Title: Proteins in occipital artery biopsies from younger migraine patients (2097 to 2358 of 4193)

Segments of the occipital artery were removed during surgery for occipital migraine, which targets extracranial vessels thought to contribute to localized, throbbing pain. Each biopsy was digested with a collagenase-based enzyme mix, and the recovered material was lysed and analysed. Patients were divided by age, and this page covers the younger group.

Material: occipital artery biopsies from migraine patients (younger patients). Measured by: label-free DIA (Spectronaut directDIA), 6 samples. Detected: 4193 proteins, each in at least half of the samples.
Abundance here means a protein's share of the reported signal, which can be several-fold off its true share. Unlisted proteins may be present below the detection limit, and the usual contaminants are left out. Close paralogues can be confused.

- WFS1, Wolframin; 14 ppm
- MTPAP, Poly(A) RNA polymerase, mitochondrial; 14 ppm
- SERPINC1, Antithrombin-III; 14 ppm
- SNX1, Sorting nexin-1; 14 ppm
- EPN1, Epsin-1; 14 ppm
- FDPS, Farnesyl pyrophosphate synthase; 14 ppm
- GRB2, Growth factor receptor-bound protein 2; 14 ppm
- MINDY1, Ubiquitin carboxyl-terminal hydrolase MINDY-1; 14 ppm
- CYBA, Cytochrome b-245 light chain; 14 ppm
- ALDOC, Fructose-bisphosphate aldolase C; 14 ppm
- RUFY1, RUN and FYVE domain-containing protein 1; 14 ppm
- COQ10A, Coenzyme Q-binding protein COQ10 homolog A, mitochondrial; 14 ppm
- QSOX1, Sulfhydryl oxidase 1; 14 ppm
- CAPZA1, F-actin-capping protein subunit alpha-1; 14 ppm
- FKBP3, Peptidyl-prolyl cis-trans isomerase FKBP3; 14 ppm
- THSD4, Thrombospondin type-1 domain-containing protein 4; 14 ppm
- ERAP2, Endoplasmic reticulum aminopeptidase 2; 14 ppm
- WASF2, Actin-binding protein WASF2; 14 ppm
- UBE2K, Ubiquitin-conjugating enzyme E2 K; 14 ppm
- HYI, Putative hydroxypyruvate isomerase; 14 ppm
- SARS1, Serine--tRNA ligase, cytoplasmic; 14 ppm
- CPNE2, Copine-2; 14 ppm
- VWA1, von Willebrand factor A domain-containing protein 1; 14 ppm
- NTN4, Netrin-4; 14 ppm
- SPPL2B, Signal peptide peptidase-like 2B; 14 ppm
- SNX17, Sorting nexin-17; 14 ppm
- PPP2R5C, Serine/threonine-protein phosphatase 2A 56 kDa regulatory subunit gamma isoform; 14 ppm
- CNN2, Calponin-2; 14 ppm
- FAM180B, Protein FAM180B; 14 ppm
- P3H1, Prolyl 3-hydroxylase 1; 14 ppm
- CYP27A1, Sterol 26-hydroxylase, mitochondrial; 14 ppm
- DNAJB2, DnaJ homolog subfamily B member 2; 14 ppm
- MGST2, Microsomal glutathione S-transferase 2; 14 ppm
- PTPRA, Receptor-type tyrosine-protein phosphatase alpha; 14 ppm
- CTNNB1, Catenin beta-1; 14 ppm
- NOL3, Nucleolar protein 3; 14 ppm
- CALCRL, Calcitonin gene-related peptide type 1 receptor; 14 ppm
- RPLP0, Large ribosomal subunit protein uL10; 14 ppm
- GOLT1B, Vesicle transport protein GOT1B; 14 ppm
- GGT7, Glutathione hydrolase 7; 14 ppm
- PNPLA8, Calcium-independent phospholipase A2-gamma; 14 ppm
- ARHGEF12, Rho guanine nucleotide exchange factor 12; 14 ppm
- CHMP3, Charged multivesicular body protein 3; 14 ppm
- DCTN4, Dynactin subunit 4; 14 ppm
- C1QA, Complement C1q subcomponent subunit A; 14 ppm
- PPT1, Palmitoyl-protein thioesterase 1; 14 ppm
- HERC4, Probable E3 ubiquitin-protein ligase HERC4; 14 ppm
- NEK7, Serine/threonine-protein kinase Nek7; 14 ppm
- COL5A1, Collagen alpha-1(V) chain; 14 ppm
- HMCN2, Hemicentin-2; 14 ppm
- SMDT1, Essential MCU regulator, mitochondrial; 14 ppm
- EMC1, ER membrane protein complex subunit 1; 14 ppm
- UBE2M, NEDD8-conjugating enzyme Ubc12; 14 ppm
- SLC9A9, Sodium/hydrogen exchanger 9; 14 ppm
- PDAP1, 28 kDa heat- and acid-stable phosphoprotein; 14 ppm
- MRPS18C, Small ribosomal subunit protein bS18m; 14 ppm
- C1R, Complement C1r subcomponent; 14 ppm
- MTNAP1, Mitochondrial nucleoid-associated protein 1; 14 ppm
- TAP2, Antigen peptide transporter 2; 14 ppm
- XPNPEP3, Xaa-Pro aminopeptidase 3; 14 ppm
- DBN1, Drebrin; 14 ppm
- SNX4, Sorting nexin-4; 14 ppm
- POLG, DNA polymerase subunit gamma-1; 14 ppm
- DBNL, Drebrin-like protein; 14 ppm
- CFH, Complement factor H; 14 ppm
- ATP5IF1, ATPase inhibitor, mitochondrial; 14 ppm
- LYRM7, Complex III assembly factor LYRM7; 14 ppm
- FOXRED1, FAD-dependent oxidoreductase domain-containing protein 1; 14 ppm
- CAST, Calpastatin; 14 ppm
- SEPTIN10, Septin-10; 14 ppm
- PXMP2, Peroxisomal membrane protein 2; 14 ppm
- SLC25A15, Mitochondrial ornithine transporter 1; 14 ppm
- MRPS31, Small ribosomal subunit protein mS31; 14 ppm
- STON1, Stonin-1; 14 ppm
- HSPA12B, Heat shock 70 kDa protein 12B; 14 ppm
- SEC23IP, SEC23-interacting protein; 14 ppm
- USP9Y, Ubiquitin carboxyl-terminal hydrolase 9Y; 13 ppm
- HACD4, Very-long-chain (3R)-3-hydroxyacyl-CoA dehydratase 4; 13 ppm
- UGDH, UDP-glucose 6-dehydrogenase; 13 ppm
- ACTR10, Actin-related protein 10; 13 ppm
- GGT3P/GGT1, Putative glutathione hydrolase 3 proenzyme; 13 ppm
- LRRC8C, Volume-regulated anion channel subunit LRRC8C; 13 ppm
- MBOAT2, Membrane-bound glycerophospholipid O-acyltransferase 2; 13 ppm
- EPS15L1, Epidermal growth factor receptor substrate 15-like 1; 13 ppm
- PEA15, Astrocytic phosphoprotein PEA-15; 13 ppm
- RAD23A, UV excision repair protein RAD23 homolog A; 13 ppm
- UQCR10, Cytochrome b-c1 complex subunit 9; 13 ppm
- BTN2A1, Butyrophilin subfamily 2 member A1; 13 ppm
- HSPA2, Heat shock-related 70 kDa protein 2; 13 ppm
- TATDN1, Deoxyribonuclease TATDN1; 13 ppm
- NEDD4, E3 ubiquitin-protein ligase NEDD4; 13 ppm
- RNF170, E3 ubiquitin-protein ligase RNF170; 13 ppm
- RNPEP, Aminopeptidase B; 13 ppm
- EXOC3, Exocyst complex component 3; 13 ppm
- DPP4, Dipeptidyl peptidase 4; 13 ppm
- SLC12A2, Solute carrier family 12 member 2; 13 ppm
- RHEB, GTP-binding protein Rheb; 13 ppm
- COX6A2, Cytochrome c oxidase subunit 6A2, mitochondrial; 13 ppm
- UNG, Uracil-DNA glycosylase; 13 ppm
- NDUFC1, NADH dehydrogenase [ubiquinone] 1 subunit C1, mitochondrial; 13 ppm
- TPT1, Translationally-controlled tumor protein; 13 ppm
- IAH1, Isoamyl acetate-hydrolyzing esterase 1 homolog; 13 ppm
- SCG2, Secretogranin-2; 13 ppm
- MAT2B, Methionine adenosyltransferase 2 subunit beta; 13 ppm
- MTOR, Serine/threonine-protein kinase mTOR; 13 ppm
- FKBP14, Peptidyl-prolyl cis-trans isomerase FKBP14; 13 ppm
- C6orf120, UPF0669 protein C6orf120; 13 ppm
- RPIA, Ribose-5-phosphate isomerase; 13 ppm
- GFM2, Ribosome-releasing factor 2, mitochondrial; 13 ppm
- AIDA, Axin interactor, dorsalization-associated protein; 13 ppm
- RARS1, Arginine--tRNA ligase, cytoplasmic; 13 ppm
- EIF4E, Eukaryotic translation initiation factor 4E; 13 ppm
- ATP6V1B2, V-type proton ATPase subunit B, brain isoform; 13 ppm
- PAICS, Bifunctional phosphoribosylaminoimidazole carboxylase/phosphoribosylaminoimidazole succinocarboxamide synthetase; 13 ppm
- PLIN4, Perilipin-4; 13 ppm
- PIGK, GPI-anchor transamidase; 13 ppm
- CYTH1/CYTH2, Cytohesin-1; 13 ppm
- SKP1, S-phase kinase-associated protein 1; 13 ppm
- NAMPT, Nicotinamide phosphoribosyltransferase; 13 ppm
- CD34, Hematopoietic progenitor cell antigen CD34; 13 ppm
- MRPL48, Large ribosomal subunit protein mL48; 13 ppm
- CAMK2A, Calcium/calmodulin-dependent protein kinase type II subunit alpha; 13 ppm
- IL17D, Interleukin-17D; 13 ppm
- CRTAC1, Cartilage acidic protein 1; 13 ppm
- CTTN, Src substrate cortactin; 13 ppm
- RUSF1, RUS family member 1; 13 ppm
- LYRM9, LYR motif-containing protein 9; 13 ppm
- TPCN1, Two pore channel protein 1; 13 ppm
- TANGO2, Transport and Golgi organization protein 2 homolog; 13 ppm
- RECK, Reversion-inducing cysteine-rich protein with Kazal motifs; 13 ppm
- NAPG, Gamma-soluble NSF attachment protein; 13 ppm
- PNPLA4, Patatin-like phospholipase domain-containing protein 4; 13 ppm
- SPG7, Mitochondrial inner membrane m-AAA protease component paraplegin; 13 ppm
- PSMF1, Proteasome inhibitor PI31 subunit; 13 ppm
- STX7, Syntaxin-7; 13 ppm
- TACC1, Transforming acidic coiled-coil-containing protein 1; 13 ppm
- DDX17, Probable ATP-dependent RNA helicase DDX17; 13 ppm
- TOR3A, Torsin-3A; 13 ppm
- GALC, Galactocerebrosidase; 13 ppm
- UPF1, Regulator of nonsense transcripts 1; 13 ppm
- CRK, Adapter molecule crk; 13 ppm
- ANGPTL2, Angiopoietin-related protein 2; 13 ppm
- FABP4, Fatty acid-binding protein, adipocyte; 13 ppm
- DYNC1I2, Cytoplasmic dynein 1 intermediate chain 2; 13 ppm
- AAMDC, Mth938 domain-containing protein; 13 ppm
- SLC27A3, Long-chain fatty acid transport protein 3; 13 ppm
- HHATL, Protein-cysteine N-palmitoyltransferase HHAT-like protein; 13 ppm
- MECP2, Methyl-CpG-binding protein 2; 13 ppm
- ACTR1B, Beta-centractin; 13 ppm
- POR, NADPH--cytochrome P450 reductase; 13 ppm
- SGTA, Small glutamine-rich tetratricopeptide repeat-containing protein alpha; 13 ppm
- CNN3, Calponin-3; 13 ppm
- DYNC1LI2, Cytoplasmic dynein 1 light intermediate chain 2; 13 ppm
- EMC10, ER membrane protein complex subunit 10; 13 ppm
- SAA4, Serum amyloid A-4 protein; 13 ppm
- A0A2R8Y4P4, Transcription activator BRG1; 13 ppm
- PRCP, Lysosomal Pro-X carboxypeptidase; 13 ppm
- KCNMB1, Calcium-activated potassium channel subunit beta-1; 13 ppm
- ILF2, Interleukin enhancer-binding factor 2; 13 ppm
- KIAA1671, Uncharacterized protein KIAA1671; 12 ppm
- DERA, Deoxyribose-phosphate aldolase; 12 ppm
- STX18, Syntaxin-18; 12 ppm
- SH3GL1, Endophilin-A2; 12 ppm
- CAMK1D, Calcium/calmodulin-dependent protein kinase type 1D; 12 ppm
- H3BN98, 40S ribosomal protein S15a; 12 ppm
- EIF4G2, Eukaryotic translation initiation factor 4 gamma 2; 12 ppm
- TIMM29, Mitochondrial import inner membrane translocase subunit Tim29; 12 ppm
- MRPS21, Small ribosomal subunit protein bS21m; 12 ppm
- AP3D1, AP-3 complex subunit delta-1; 12 ppm
- GUCY1A1, Guanylate cyclase soluble subunit alpha-1; 12 ppm
- FKBP4, Peptidyl-prolyl cis-trans isomerase FKBP4; 12 ppm
- ABAT, 4-aminobutyrate aminotransferase, mitochondrial; 12 ppm
- MACF1, Microtubule-actin cross-linking factor 1, isoforms 1/2/3/4/5; 12 ppm
- LDHD, Probable D-lactate dehydrogenase, mitochondrial; 12 ppm
- NTRK3, NT-3 growth factor receptor; 12 ppm
- AKR1A1, Aldo-keto reductase family 1 member A1; 12 ppm
- EHHADH, Peroxisomal bifunctional enzyme; 12 ppm
- STK38L, Serine/threonine-protein kinase 38-like; 12 ppm
- PLXDC2, Plexin domain-containing protein 2; 12 ppm
- CRIM1, Cysteine-rich motor neuron 1 protein; 12 ppm
- RARS2, Probable arginine--tRNA ligase, mitochondrial; 12 ppm
- AFM, Afamin; 12 ppm
- PALS2, Protein PALS2; 12 ppm
- TOMM70, Mitochondrial import receptor subunit TOM70; 12 ppm
- NEGR1, Neuronal growth regulator 1; 12 ppm
- MB, Myoglobin; 12 ppm
- ZMPSTE24, CAAX prenyl protease 1 homolog; 12 ppm
- PYURF, Protein preY, mitochondrial; 12 ppm
- CA5B, Carbonic anhydrase 5B, mitochondrial; 12 ppm
- HYCC1, Hyccin; 12 ppm
- EIF3A, Eukaryotic translation initiation factor 3 subunit A; 12 ppm
- ELOC, Elongin-C; 12 ppm
- ADPGK, ADP-dependent glucokinase; 12 ppm
- DPY19L1, Probable C-mannosyltransferase DPY19L1; 12 ppm
- CHCHD4, Mitochondrial intermembrane space import and assembly protein 40; 12 ppm
- CTSC, Dipeptidyl peptidase 1; 12 ppm
- GNG12, Guanine nucleotide-binding protein G(I)/G(S)/G(O) subunit gamma-12; 12 ppm
- MRPL21, Large ribosomal subunit protein bL21m; 12 ppm
- HLA-DPB1, HLA class II histocompatibility antigen, DP beta 1 chain; 12 ppm
- ELMO1, Engulfment and cell motility protein 1; 12 ppm
- GABARAPL2, Gamma-aminobutyric acid receptor-associated protein-like 2; 12 ppm
- MICAL1, [F-actin]-monooxygenase MICAL1; 12 ppm
- TM7SF2, Delta(14)-sterol reductase TM7SF2; 12 ppm
- TSPAN15, Tetraspanin-15; 12 ppm
- EOGT, EGF domain-specific O-linked N-acetylglucosamine transferase; 12 ppm
- TIPRL, TIP41-like protein; 12 ppm
- GPC1, Glypican-1; 12 ppm
- DERL1, Derlin-1; 12 ppm
- PPP2R5E, Serine/threonine-protein phosphatase 2A 56 kDa regulatory subunit epsilon isoform; 12 ppm
- H3-3A, Histone H3.3; 12 ppm
- LRRC32, Transforming growth factor beta activator LRRC32; 12 ppm
- LIPA, Lysosomal acid lipase/cholesteryl ester hydrolase; 12 ppm
- SERPINE2, Glia-derived nexin; 12 ppm
- PDCD5, Programmed cell death protein 5; 12 ppm
- SDC2, Syndecan-2; 12 ppm
- NDUFAF1, Complex I intermediate-associated protein 30, mitochondrial; 12 ppm
- ORMDL3/ORMDL1, ORM1-like protein 3; 12 ppm
- ABCG2, Broad substrate specificity ATP-binding cassette transporter ABCG2; 12 ppm
- GOLIM4, Golgi integral membrane protein 4; 12 ppm
- ISCA2, Iron-sulfur cluster assembly 2 homolog, mitochondrial; 12 ppm
- CKAP5, Cytoskeleton-associated protein 5; 12 ppm
- CNPY4, Protein canopy homolog 4; 12 ppm
- CUL5, Cullin-5; 12 ppm
- DEK, Protein DEK; 12 ppm
- STAT6, Signal transducer and activator of transcription 6; 12 ppm
- GMPPA, Mannose-1-phosphate guanylyltransferase regulatory subunit alpha; 12 ppm
- NAP1L4, Nucleosome assembly protein 1-like 4; 12 ppm
- MAP1S, Microtubule-associated protein 1S; 12 ppm
- FN3K, Fructosamine-3-kinase; 12 ppm
- LY6G6F, Lymphocyte antigen 6 complex locus protein G6f; 12 ppm
- BIN2, Bridging integrator 2; 12 ppm
- UBE2I, SUMO-conjugating enzyme UBC9; 12 ppm
- NHERF1, Na(+)/H(+) exchange regulatory cofactor NHE-RF1; 12 ppm
- ADH1C, Alcohol dehydrogenase 1C; 12 ppm
- PLOD1, Procollagen-lysine,2-oxoglutarate 5-dioxygenase 1; 12 ppm
- FSCN1, Fascin; 12 ppm
- QARS1, Glutamine--tRNA ligase; 12 ppm
- SIRT5, NAD-dependent protein deacylase sirtuin-5, mitochondrial; 12 ppm
- HLA-DRA, HLA class II histocompatibility antigen, DR alpha chain; 12 ppm
- ITSN1, Intersectin-1; 12 ppm
- GDE1, Glycerophosphodiester phosphodiesterase 1; 12 ppm
- YARS1, Tyrosine--tRNA ligase, cytoplasmic; 12 ppm
- CDNF, Cerebral dopamine neurotrophic factor; 12 ppm
- RSAD1, Radical S-adenosyl methionine domain-containing protein 1, mitochondrial; 12 ppm
- PPM1L, Protein phosphatase 1L; 12 ppm
- SLC39A7, Zinc transporter SLC39A7; 12 ppm
- B3GLCT, Beta-1,3-glucosyltransferase; 12 ppm
- PRKCB, Protein kinase C beta type; 12 ppm
- DHH, Desert hedgehog protein; 12 ppm
- PGM2, Phosphopentomutase; 12 ppm
- A0A8I5KNW9, KN motif and ankyrin repeat domain-containing protein 1; 12 ppm
- SLC30A1, Proton-coupled zinc antiporter SLC30A1; 11 ppm
- JAG1, Protein jagged-1; 11 ppm
- EIF3B, Eukaryotic translation initiation factor 3 subunit B; 11 ppm
- CCDC80, Coiled-coil domain-containing protein 80; 11 ppm
- SYTL4, Synaptotagmin-like protein 4; 11 ppm
- PRNP, Major prion protein; 11 ppm
- CLIC2, Chloride intracellular channel protein 2; 11 ppm
- SUGT1, Protein SGT1 homolog; 11 ppm
- DTNA, Dystrobrevin alpha; 11 ppm
- DYNC1LI1, Cytoplasmic dynein 1 light intermediate chain 1; 11 ppm
- BCKDHB, 2-oxoisovalerate dehydrogenase subunit beta, mitochondrial; 11 ppm